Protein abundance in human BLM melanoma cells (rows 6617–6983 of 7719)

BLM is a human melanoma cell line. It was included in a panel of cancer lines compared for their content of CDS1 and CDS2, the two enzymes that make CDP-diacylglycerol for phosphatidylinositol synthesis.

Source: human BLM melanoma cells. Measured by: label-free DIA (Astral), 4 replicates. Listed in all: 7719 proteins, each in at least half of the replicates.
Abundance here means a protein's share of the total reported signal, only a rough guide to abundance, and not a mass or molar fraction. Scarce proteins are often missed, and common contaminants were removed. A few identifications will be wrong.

Rank,Gene,Description,Abundance (ppm),Detected in
6617,HACD1,Very-long-chain (3R)-3-hydroxyacyl-CoA dehydratase 1,3,4/4
6618,WWC1,Protein KIBRA,3,4/4
6619,VRK3,Serine/threonine-protein kinase VRK3,3,4/4
6620,SNRNP48,U11/U12 small nuclear ribonucleoprotein 48 kDa protein,2.9,4/4
6621,SH3BP1/BARGIN,SH3 domain-binding protein 1,2.9,4/4
6622,ACSS1,"Acetyl-coenzyme A synthetase 2-like, mitochondrial",2.9,4/4
6623,G6PC3,Glucose-6-phosphatase 3,2.9,4/4
6624,HEG1,Protein HEG homolog 1,2.9,4/4
6625,PLCL2,Inactive phospholipase C-like protein 2,2.9,4/4
6626,RMDN2,Regulator of microtubule dynamics protein 2,2.9,3/4
6627,CHD7,Chromodomain-helicase-DNA-binding protein 7,2.9,4/4
6628,SINHCAF,SIN3-HDAC complex-associated factor,2.9,4/4
6629,MCTS2,Malignant T-cell-amplified sequence 2,2.9,4/4
6630,FAM118A,Protein FAM118A,2.9,4/4
6631,GGT7,Glutathione hydrolase 7,2.9,4/4
6632,MAPDA,N6-Methyl-AMP deaminase,2.9,4/4
6633,TMEM126B,"Complex I assembly factor TMEM126B, mitochondrial",2.9,4/4
6634,ETV6,Transcription factor ETV6,2.9,4/4
6635,NEK3,Serine/threonine-protein kinase Nek3,2.9,3/4
6636,HDAC8,Histone deacetylase 8,2.9,3/4
6637,PTGES,Prostaglandin E synthase,2.9,2/4
6638,SKI,Ski oncogene,2.9,4/4
6639,FBXL19,F-box/LRR-repeat protein 19,2.9,4/4
6640,ATP11B,Phospholipid-transporting ATPase IF,2.9,4/4
6641,DNAJC10,DnaJ homolog subfamily C member 10,2.9,4/4
6642,SECISBP2L,Selenocysteine insertion sequence-binding protein 2-like,2.9,4/4
6643,PLEKHG2,Pleckstrin homology domain-containing family G member 2,2.9,4/4
6644,RUSC2,AP-4 complex accessory subunit RUSC2,2.9,4/4
6645,TMEM128,Transmembrane protein 128,2.9,3/4
6646,CPNE8,Copine-8,2.9,4/4
6647,WHR1,Winged helix repair factor 1,2.9,4/4
6648,GGNBP2,Gametogenetin-binding protein 2,2.9,4/4
6649,ACTG2/ACTA2,"Actin, gamma-enteric smooth muscle",2.9,2/4
6650,DROSHA,Ribonuclease 3,2.9,4/4
6651,SLC35F5,Solute carrier family 35 member F5,2.8,4/4
6652,SIAE,Sialate O-acetylesterase,2.8,4/4
6653,CDC6,Cell division control protein 6 homolog,2.8,4/4
6654,ABITRAM,Protein Abitram,2.8,4/4
6655,CENPT,Centromere protein T,2.8,4/4
6656,MYD88,Myeloid differentiation primary response protein MyD88,2.8,3/4
6657,MED22,Mediator of RNA polymerase II transcription subunit 22,2.8,4/4
6658,NCOA2,Nuclear receptor coactivator 2,2.8,4/4
6659,TNFAIP2,Tumor necrosis factor alpha-induced protein 2,2.8,4/4
6660,METAP1D,"Methionine aminopeptidase 1D, mitochondrial",2.8,4/4
6661,BARD1,BRCA1-associated RING domain protein 1,2.8,4/4
6662,SMIM7,Small integral membrane protein 7,2.8,4/4
6663,CUL7,Cullin-7,2.8,4/4
6664,MAPK7,Mitogen-activated protein kinase 7,2.8,3/4
6665,ZBED5,Zinc finger BED domain-containing protein 5,2.8,4/4
6666,LIN28B,Protein lin-28 homolog B,2.8,4/4
6667,BCL2,Apoptosis regulator Bcl-2,2.8,4/4
6668,EDRF1,Erythroid differentiation-related factor 1,2.8,4/4
6669,SESN2,Sestrin-2,2.8,4/4
6670,RELB,Transcription factor RelB,2.8,4/4
6671,ARMCX1,Armadillo repeat-containing X-linked protein 1,2.8,4/4
6672,ISY1,Pre-mRNA-splicing factor ISY1 homolog,2.8,4/4
6673,RIC1,Guanine nucleotide exchange factor subunit RIC1,2.8,4/4
6674,TAF1B,TATA box-binding protein-associated factor RNA polymerase I subunit B,2.8,4/4
6675,HSP90AB3P,Putative heat shock protein HSP 90-beta-3,2.8,3/4
6676,FAM76B,Protein FAM76B,2.8,4/4
6677,ENTR1,Endosome-associated-trafficking regulator 1,2.8,4/4
6678,FAR2,Fatty acyl-CoA reductase 2,2.8,3/4
6679,MUTYH,Adenine DNA glycosylase,2.8,4/4
6680,UNC119,Protein unc-119 homolog A,2.8,4/4
6681,CCDC71L,Coiled-coil domain-containing protein 71L,2.8,3/4
6682,CDC25B,M-phase inducer phosphatase 2,2.8,4/4
6683,NKIRAS2,NF-kappa-B inhibitor-interacting Ras-like protein 2,2.8,3/4
6684,SPG11,Spatacsin,2.8,4/4
6685,FMN2,Formin-2,2.8,4/4
6686,EFCAB14,EF-hand calcium-binding domain-containing protein 14,2.8,4/4
6687,USP30,Ubiquitin carboxyl-terminal hydrolase 30,2.8,4/4
6688,EPHB4,Ephrin type-B receptor 4,2.8,4/4
6689,CHRAC1,Chromatin accessibility complex protein 1,2.8,4/4
6690,PLSCR3,Phospholipid scramblase 3,2.8,2/4
6691,PTX3,Pentraxin-related protein PTX3,2.8,4/4
6692,SPATA33,Spermatogenesis-associated protein 33,2.8,4/4
6693,FBXW8,F-box/WD repeat-containing protein 8,2.8,4/4
6694,STRADA,STE20-related kinase adapter protein alpha,2.8,3/4
6695,TFDP1,Transcription factor Dp-1,2.8,4/4
6696,SLC43A1,Large neutral amino acids transporter small subunit 3,2.8,4/4
6697,CLOCK,Circadian locomoter output cycles protein kaput,2.7,4/4
6698,PTEN,"Phosphatidylinositol 3,4,5-trisphosphate 3-phosphatase and dual-specificity protein phosphatase PTEN",2.7,4/4
6699,MAN1A1,"Mannosyl-oligosaccharide 1,2-alpha-mannosidase IA",2.7,4/4
6700,MCEE,"Methylmalonyl-CoA epimerase, mitochondrial",2.7,3/4
6701,DMXL1,DmX-like protein 1,2.7,4/4
6702,PLPP6,Polyisoprenoid diphosphate/phosphate phosphohydrolase PLPP6,2.7,3/4
6703,MTF1,Metal regulatory transcription factor 1,2.7,4/4
6704,ABL2,Tyrosine-protein kinase ABL2,2.7,4/4
6705,NEU3,Sialidase-3,2.7,4/4
6706,GCFC2,Intron Large complex component GCFC2,2.7,4/4
6707,NHSL3,NHS-like protein 3,2.7,4/4
6708,CCDC77,Coiled-coil domain-containing protein 77,2.7,3/4
6709,SLC25A51/SLC25A52,Mitochondrial nicotinamide adenine dinucleotide transporter SLC25A51,2.7,4/4
6710,RNF31,E3 ubiquitin-protein ligase RNF31,2.7,4/4
6711,ELL2,RNA polymerase II elongation factor ELL2,2.7,4/4
6712,SERGEF,Secretion-regulating guanine nucleotide exchange factor,2.7,4/4
6713,VGF,Neurosecretory protein VGF,2.7,3/4
6714,HOXB8/HOXC8,Homeobox protein Hox-B8,2.7,3/4
6715,COL5A1,Collagen alpha-1(V) chain,2.7,3/4
6716,TNK2,Activated CDC42 kinase 1,2.7,4/4
6717,HROB,Homologous recombination OB-fold protein,2.7,4/4
6718,ELF2,ETS-related transcription factor Elf-2,2.7,4/4
6719,MTM1,Myotubularin,2.7,4/4
6720,UPF3A,Regulator of nonsense transcripts 3A,2.7,4/4
6721,SMPD1,Sphingomyelin phosphodiesterase,2.7,4/4
6722,CAMK1,Calcium/calmodulin-dependent protein kinase type 1,2.7,4/4
6723,TAPT1,Transmembrane anterior posterior transformation protein 1 homolog,2.7,4/4
6724,GDE1,Glycerophosphodiester phosphodiesterase 1,2.7,4/4
6725,ARID4B,AT-rich interactive domain-containing protein 4B,2.7,4/4
6726,TADA1,Transcriptional adapter 1,2.7,4/4
6727,RTEL1,Regulator of telomere elongation helicase 1,2.7,4/4
6728,RTN4,Reticulon-4,2.6,4/4
6729,AEBP2,Zinc finger protein AEBP2,2.6,4/4
6730,FEZ2,Fasciculation and elongation protein zeta-2,2.6,4/4
6731,CCBE1,Collagen and calcium-binding EGF domain-containing protein 1,2.6,4/4
6732,DGKH,Diacylglycerol kinase eta,2.6,4/4
6733,ZNF511,Zinc finger protein 511,2.6,4/4
6734,OMA1,"Metalloendopeptidase OMA1, mitochondrial",2.6,4/4
6735,RAB4A,Ras-related protein Rab-4A,2.6,4/4
6736,TRIM37,E3 ubiquitin-protein ligase TRIM37,2.6,3/4
6737,UBE3B,Ubiquitin-protein ligase E3B,2.6,4/4
6738,SCAPER,S phase cyclin A-associated protein in the endoplasmic reticulum,2.6,3/4
6739,PRKD3,Serine/threonine-protein kinase D3,2.6,4/4
6740,CENATAC,Centrosomal AT-AC splicing factor,2.6,4/4
6741,MND1,Meiotic nuclear division protein 1 homolog,2.6,3/4
6742,PIAS4,E3 SUMO-protein ligase PIAS4,2.6,4/4
6743,OFD1,Centriole and centriolar satellite protein OFD1,2.6,4/4
6744,MAGI1,"Membrane-associated guanylate kinase, WW and PDZ domain-containing protein 1",2.6,3/4
6745,FOXM1,Forkhead box protein M1,2.6,4/4
6746,SLC67A1,Solute carrier family 67 member A1,2.6,4/4
6747,CUEDC1,CUE domain-containing protein 1,2.6,4/4
6748,TINF2,TERF1-interacting nuclear factor 2,2.6,3/4
6749,GKAP1,G kinase-anchoring protein 1,2.6,4/4
6750,ASTE1,Single-strand DNA endonuclease ASTE1,2.6,4/4
6751,GATAD1,GATA zinc finger domain-containing protein 1,2.6,4/4
6752,EID2,EP300-interacting inhibitor of differentiation 2,2.6,4/4
6753,NR1H2,Oxysterols receptor LXR-beta,2.6,4/4
6754,ZNF277,Zinc finger protein 277,2.5,4/4
6755,RNASET2,Ribonuclease T2,2.5,4/4
6756,FBXO9,F-box only protein 9,2.5,4/4
6757,ALPK2,Alpha-protein kinase 2,2.5,4/4
6758,COX18,"Cytochrome c oxidase assembly protein COX18, mitochondrial",2.5,3/4
6759,ABCA3,Phospholipid-transporting ATPase ABCA3,2.5,4/4
6760,SLC16A2,Monocarboxylate transporter 8,2.5,4/4
6761,DDHD1,Phospholipase DDHD1,2.5,4/4
6762,RECQL4,ATP-dependent DNA helicase Q4,2.5,4/4
6763,LRRC14,Leucine-rich repeat-containing protein 14,2.5,4/4
6764,KANSL2,KAT8 regulatory NSL complex subunit 2,2.5,4/4
6765,OSBPL5,Oxysterol-binding protein-related protein 5,2.5,4/4
6766,B4GALT3,"Beta-1,4-galactosyltransferase 3",2.5,2/4
6767,DENND2B,DENN domain-containing protein 2B,2.5,4/4
6768,IMPA2,Inositol monophosphatase 2,2.5,3/4
6769,FUT11,GDP-fucose protein O-fucosyltransferase 4,2.5,4/4
6770,MSL1,Male-specific lethal 1 homolog,2.5,4/4
6771,ING1,Inhibitor of growth protein 1,2.5,4/4
6772,SMIM20,Small integral membrane protein 20,2.5,4/4
6773,PCOLCE,Procollagen C-endopeptidase enhancer 1,2.5,4/4
6774,PLEKHG4,Puratrophin-1,2.5,4/4
6775,UBN1,Ubinuclein-1,2.5,4/4
6776,SCAI,Protein SCAI,2.5,3/4
6777,YAF2,YY1-associated factor 2,2.5,4/4
6778,SGO1,Shugoshin 1,2.5,4/4
6779,BTD,Biotinidase,2.5,4/4
6780,NUBPL,Iron-sulfur cluster transfer protein NUBPL,2.5,4/4
6781,PUS7L,Pseudouridylate synthase PUS7L,2.5,4/4
6782,KBTBD6/KBTBD7,Kelch repeat and BTB domain-containing protein 6,2.5,3/4
6783,STYX,Serine/threonine/tyrosine-interacting protein,2.5,4/4
6784,KIAA0586,Protein TALPID3,2.5,4/4
6785,JADE3,Protein Jade-3,2.5,4/4
6786,TERF1,Telomeric repeat-binding factor 1,2.5,4/4
6787,TCAF2,TRPM8 channel-associated factor 2,2.5,4/4
6788,FBXL20,F-box/LRR-repeat protein 20,2.5,4/4
6789,MAN2C1,Alpha-mannosidase 2C1,2.5,3/4
6790,DIP2A,Disco-interacting protein 2 homolog A,2.5,4/4
6791,TANK,TRAF family member-associated NF-kappa-B activator,2.5,4/4
6792,ROGDI,Protein rogdi homolog,2.5,2/4
6793,NDFIP2,NEDD4 family-interacting protein 2,2.5,4/4
6794,DAAM1,Disheveled-associated activator of morphogenesis 1,2.5,4/4
6795,PANK2,"Pantothenate kinase 2, mitochondrial",2.5,4/4
6796,SMARCD3,SWI/SNF-related matrix-associated actin-dependent regulator of chromatin subfamily D member 3,2.5,4/4
6797,MTERF1,"Transcription termination factor 1, mitochondrial",2.5,4/4
6798,PTTG2/PTTG1,Securin-2,2.4,4/4
6799,TIGD1,Tigger transposable element-derived protein 1,2.4,4/4
6800,RPP21,Ribonuclease P protein subunit p21,2.4,4/4
6801,SPPL2A,Signal peptide peptidase-like 2A,2.4,4/4
6802,CYTH1,Cytohesin-1,2.4,3/4
6803,POMT2,Protein O-mannosyl-transferase 2,2.4,4/4
6804,ESCO2,N-acetyltransferase ESCO2,2.4,4/4
6805,MAN2A2,Alpha-mannosidase 2x,2.4,4/4
6806,DTWD1,tRNA-uridine aminocarboxypropyltransferase 1,2.4,4/4
6807,TMEM164,Transmembrane protein 164,2.4,3/4
6808,CEBPZOS,Protein CEBPZOS,2.4,4/4
6809,CSGALNACT2,Chondroitin sulfate N-acetylgalactosaminyltransferase 2,2.4,4/4
6810,TRIM38,E3 ubiquitin-protein ligase TRIM38,2.4,4/4
6811,TECPR2,Tectonin beta-propeller repeat-containing protein 2,2.4,4/4
6812,ZFYVE9,Zinc finger FYVE domain-containing protein 9,2.4,4/4
6813,CMC1,COX assembly mitochondrial protein homolog,2.4,4/4
6814,UNC13B,Protein unc-13 homolog B,2.4,4/4
6815,AADAT,"Kynurenine/alpha-aminoadipate aminotransferase, mitochondrial",2.4,4/4
6816,PTOV1,Prostate tumor-overexpressed gene 1 protein,2.4,3/4
6817,ZFAND3,AN1-type zinc finger protein 3,2.4,4/4
6818,PFKFB4,"6-phosphofructo-2-kinase/fructose-2,6-bisphosphatase 4",2.4,3/4
6819,PCGF5,Polycomb group RING finger protein 5,2.4,4/4
6820,TEPSIN,AP-4 complex accessory subunit Tepsin,2.4,4/4
6821,KRIT1,Krev interaction trapped protein 1,2.4,4/4
6822,DVL1/DVL1P1,Segment polarity protein dishevelled homolog DVL-1,2.4,4/4
6823,ADNP2,Activity-dependent neuroprotector homeobox protein 2,2.4,4/4
6824,CD82,CD82 antigen,2.4,4/4
6825,RGPD5,RANBP2-like and GRIP domain-containing protein 5/6,2.4,4/4
6826,ATP9A,Probable phospholipid-transporting ATPase IIA,2.4,3/4
6827,FRMD8,FERM domain-containing protein 8,2.4,4/4
6828,NOVA1,RNA-binding protein Nova-1,2.4,4/4
6829,GALT,Galactose-1-phosphate uridylyltransferase,2.4,4/4
6830,UPRT,Uracil phosphoribosyltransferase homolog,2.4,4/4
6831,SENP6,Sentrin-specific protease 6,2.4,4/4
6832,MDK,Midkine,2.4,4/4
6833,SNAPC4,snRNA-activating protein complex subunit 4,2.4,4/4
6834,DENND5A,DENN domain-containing protein 5A,2.4,4/4
6835,GAS8,Dynein regulatory complex subunit 4,2.4,3/4
6836,ARFGEF3,Brefeldin A-inhibited guanine nucleotide-exchange protein 3,2.4,3/4
6837,PLEKHB2,Pleckstrin homology domain-containing family B member 2,2.4,4/4
6838,HAS1,Hyaluronan synthase 1,2.4,2/4
6839,MED26,Mediator of RNA polymerase II transcription subunit 26,2.4,4/4
6840,PROSER1,Proline and serine-rich protein 1,2.4,3/4
6841,ANK2,Ankyrin-2,2.3,4/4
6842,TAB2,TGF-beta-activated kinase 1 and MAP3K7-binding protein 2,2.3,2/4
6843,SLC39A6,Zinc transporter ZIP6,2.3,2/4
6844,L3MBTL3,Lethal(3)malignant brain tumor-like protein 3,2.3,4/4
6845,EXO1,Exonuclease 1,2.3,4/4
6846,FYN,Tyrosine-protein kinase Fyn,2.3,4/4
6847,PCYOX1L,Prenylcysteine oxidase 1-like,2.3,2/4
6848,ICE2,Little elongation complex subunit 2,2.3,4/4
6849,USP40,Ubiquitin carboxyl-terminal hydrolase 40,2.3,4/4
6850,CAMKMT,Calmodulin-lysine N-methyltransferase,2.3,4/4
6851,RNF168,E3 ubiquitin-protein ligase RNF168,2.3,3/4
6852,ZNF827,Zinc finger protein 827,2.3,3/4
6853,PLD2,Phospholipase D2,2.3,4/4
6854,KLHDC2,Kelch domain-containing protein 2,2.3,4/4
6855,GEN1,Flap endonuclease GEN homolog 1,2.3,4/4
6856,DPP8,Dipeptidyl peptidase 8,2.3,4/4
6857,KCTD18,BTB/POZ domain-containing protein KCTD18,2.3,3/4
6858,CNTRL,Centriolin,2.3,3/4
6859,ZNF195,Zinc finger protein 195,2.3,4/4
6860,CRTC1,CREB-regulated transcription coactivator 1,2.3,4/4
6861,TOMM40L,Mitochondrial import receptor subunit TOM40B,2.3,4/4
6862,FAM234B,Protein FAM234B,2.3,4/4
6863,NCR3LG1,Natural cytotoxicity triggering receptor 3 ligand 1,2.3,4/4
6864,SELENOK,Selenoprotein K,2.3,4/4
6865,FAAP100,Fanconi anemia core complex-associated protein 100,2.3,4/4
6866,PHF1,PHD finger protein 1,2.3,4/4
6867,ILRUN,Protein ILRUN,2.3,4/4
6868,PRR5L,Proline-rich protein 5-like,2.3,4/4
6869,TUBE1,Tubulin epsilon chain,2.3,3/4
6870,ASNSD1,Asparagine synthetase domain-containing protein 1,2.3,4/4
6871,NDUFB1,NADH dehydrogenase [ubiquinone] 1 beta subcomplex subunit 1,2.3,4/4
6872,TENT2,Poly(A) RNA polymerase GLD2,2.2,4/4
6873,ANTXR1,Anthrax toxin receptor 1,2.2,4/4
6874,SOX13,Transcription factor SOX-13,2.2,4/4
6875,ZNF654,Zinc finger protein 654,2.2,4/4
6876,KANSL1,KAT8 regulatory NSL complex subunit 1,2.2,4/4
6877,AJUBA,LIM domain-containing protein ajuba,2.2,3/4
6878,SPNS1,Protein spinster homolog 1,2.2,4/4
6879,RHOBTB3,Rho-related BTB domain-containing protein 3,2.2,4/4
6880,ACAD10,Acyl-CoA dehydrogenase family member 10,2.2,4/4
6881,ULK3,Serine/threonine-protein kinase ULK3,2.2,4/4
6882,ALMS1,Centrosome-associated protein ALMS1,2.2,4/4
6883,SAGE1,Sarcoma antigen 1,2.2,3/4
6884,PTPRS,Receptor-type tyrosine-protein phosphatase S,2.2,4/4
6885,GIGYF1,GRB10-interacting GYF protein 1,2.2,4/4
6886,JRKL,Jerky protein homolog-like,2.2,4/4
6887,TFAP2A,Transcription factor AP-2-alpha,2.2,3/4
6888,PAFAH2,"Platelet-activating factor acetylhydrolase 2, cytoplasmic",2.2,4/4
6889,PUS10,tRNA pseudouridine synthase Pus10,2.2,3/4
6890,ZNF532,Zinc finger protein 532,2.2,4/4
6891,HCFC2,Host cell factor 2,2.2,4/4
6892,DNAJC25,DnaJ homolog subfamily C member 25,2.2,3/4
6893,PRKAB2,5'-AMP-activated protein kinase subunit beta-2,2.2,4/4
6894,GTF3A,Transcription factor IIIA,2.2,3/4
6895,ID1,DNA-binding protein inhibitor ID-1,2.2,4/4
6896,THAP4,Peroxynitrite isomerase THAP4,2.2,4/4
6897,ZDHHC6,Palmitoyltransferase ZDHHC6,2.2,4/4
6898,HOMER1,Homer protein homolog 1,2.2,4/4
6899,TFE3,Transcription factor E3,2.2,4/4
6900,MGST3,"Glutathione S-transferase 3, mitochondrial",2.2,4/4
6901,ZEB2,Zinc finger E-box-binding homeobox 2,2.2,3/4
6902,ENGASE,Cytosolic endo-beta-N-acetylglucosaminidase,2.2,4/4
6903,ZBTB10,Zinc finger and BTB domain-containing protein 10,2.2,4/4
6904,ADCY9,Adenylate cyclase type 9,2.2,4/4
6905,RNF5,E3 ubiquitin-protein ligase RNF5,2.2,2/4
6906,BRAF,Serine/threonine-protein kinase B-raf,2.2,2/4
6907,FANCG,Fanconi anemia group G protein,2.2,4/4
6908,TBC1D22B,TBC1 domain family member 22B,2.1,4/4
6909,GAB1,GRB2-associated-binding protein 1,2.1,4/4
6910,SCARF2,Scavenger receptor class F member 2,2.1,4/4
6911,IPPK,Inositol-pentakisphosphate 2-kinase,2.1,4/4
6912,DPY19L3,Protein C-mannosyl-transferase DPY19L3,2.1,4/4
6913,NRG1,"Pro-neuregulin-1, membrane-bound isoform",2.1,4/4
6914,PBX2,Pre-B-cell leukemia transcription factor 2,2.1,4/4
6915,APBA3,Amyloid-beta A4 precursor protein-binding family A member 3,2.1,4/4
6916,BACE1,Beta-secretase 1,2.1,3/4
6917,AEN,Apoptosis-enhancing nuclease,2.1,4/4
6918,RASSF8,Ras association domain-containing protein 8,2.1,3/4
6919,ZFHX4,Zinc finger homeobox protein 4,2.1,4/4
6920,LRRC45,Leucine-rich repeat-containing protein 45,2.1,3/4
6921,TBC1D20,TBC1 domain family member 20,2.1,4/4
6922,ZBTB43,Zinc finger and BTB domain-containing protein 43,2.1,3/4
6923,GAS6,Growth arrest-specific protein 6,2.1,3/4
6924,MFSD5,Molybdate-anion transporter,2.1,2/4
6925,LATS2,Serine/threonine-protein kinase LATS2,2.1,4/4
6926,ADAT3,Probable inactive tRNA-specific adenosine deaminase-like protein 3,2.1,4/4
6927,SLC20A2,Sodium-dependent phosphate transporter 2,2.1,4/4
6928,NAB1,NGFI-A-binding protein 1,2.1,4/4
6929,DEPDC1,DEP domain-containing protein 1A,2.1,3/4
6930,EEF2KMT,Protein-lysine N-methyltransferase EEF2KMT,2.1,3/4
6931,KCNN4,Intermediate conductance calcium-activated potassium channel protein 4,2.1,4/4
6932,RAD51,DNA repair protein RAD51 homolog 1,2.1,4/4
6933,IFT88,Intraflagellar transport protein 88 homolog,2.1,4/4
6934,ARHGAP23,Rho GTPase-activating protein 23,2.1,4/4
6935,ITGB1BP1,Integrin beta-1-binding protein 1,2.1,4/4
6936,NBR1,Next to BRCA1 gene 1 protein,2.1,4/4
6937,SNRK,SNF-related serine/threonine-protein kinase,2.1,4/4
6938,BCAM,Basal cell adhesion molecule,2.1,2/4
6939,SH2D5,SH2 domain-containing protein 5,2,4/4
6940,LTBP4,Latent-transforming growth factor beta-binding protein 4,2,4/4
6941,SNX29,Sorting nexin-29,2,4/4
6942,NIPA1,Magnesium transporter NIPA1,2,3/4
6943,GSTT2/GSTT2B,Glutathione S-transferase theta-2,2,3/4
6944,RBMS1,"RNA-binding motif, single-stranded-interacting protein 1",2,4/4
6945,CEP89,Centrosomal protein of 89 kDa,2,4/4
6946,USF1,Upstream stimulatory factor 1,2,4/4
6947,ARSA,Arylsulfatase A,2,3/4
6948,SENP2,Sentrin-specific protease 2,2,4/4
6949,TRAPPC9,Trafficking protein particle complex subunit 9,2,4/4
6950,MECOM,Histone-lysine N-methyltransferase MECOM,2,4/4
6951,WDR25,WD repeat-containing protein 25,2,4/4
6952,KLC3,Kinesin light chain 3,2,2/4
6953,STK11,Serine/threonine-protein kinase STK11,2,3/4
6954,MPLKIP,M-phase-specific PLK1-interacting protein,2,4/4
6955,TSPYL4,Testis-specific Y-encoded-like protein 4,2,4/4
6956,GPR108,Protein GPR108,2,4/4
6957,SENP1,Sentrin-specific protease 1,2,4/4
6958,PIGO,"GPI ethanolamine phosphate transferase 3, catalytic subunit",2,4/4
6959,HYLS1,Centriolar and ciliogenesis-associated protein HYLS1,2,3/4
6960,MLX,Max-like protein X,2,3/4
6961,TMEM101,Transmembrane protein 101,2,2/4
6962,EME1,Structure-specific endonuclease subunit EME1,2,4/4
6963,GLI3,Transcriptional activator GLI3,2,4/4
6964,TARBP1,tRNA (guanosine(18)-2'-O)-methyltransferase TARBP1,2,4/4
6965,PRR3,Proline-rich protein 3,2,4/4
6966,C2CD2,C2 domain-containing protein 2,2,4/4
6967,ATAD2B,ATPase family AAA domain-containing protein 2B,2,3/4
6968,SOCS6,Suppressor of cytokine signaling 6,2,4/4
6969,PDP2,"[Pyruvate dehydrogenase [acetyl-transferring]]-phosphatase 2, mitochondrial",2,4/4
6970,ZNG1B/ZNG1A,Zinc-regulated GTPase metalloprotein activator 1B,1.9,3/4
6971,MEX3D,RNA-binding protein MEX3D,1.9,3/4
6972,CCDC90B,"Coiled-coil domain-containing protein 90B, mitochondrial",1.9,3/4
6973,ANKIB1,Ankyrin repeat and IBR domain-containing protein 1,1.9,4/4
6974,COX11,"Cytochrome c oxidase assembly protein COX11, mitochondrial",1.9,4/4
6975,GALNT4,Polypeptide N-acetylgalactosaminyltransferase 4,1.9,3/4
6976,GMIP,GEM-interacting protein,1.9,4/4
6977,KCTD21,BTB/POZ domain-containing protein KCTD21,1.9,2/4
6978,XYLT2,Xylosyltransferase 2,1.9,3/4
6979,TMEM131L,Transmembrane protein 131-like,1.9,3/4
6980,C2orf76,UPF0538 protein C2orf76,1.9,4/4
6981,STK35,Serine/threonine-protein kinase 35,1.9,4/4
6982,RNF146,E3 ubiquitin-protein ligase RNF146,1.9,4/4
6983,BCL7B,B-cell CLL/lymphoma 7 protein family member B,1.9,4/4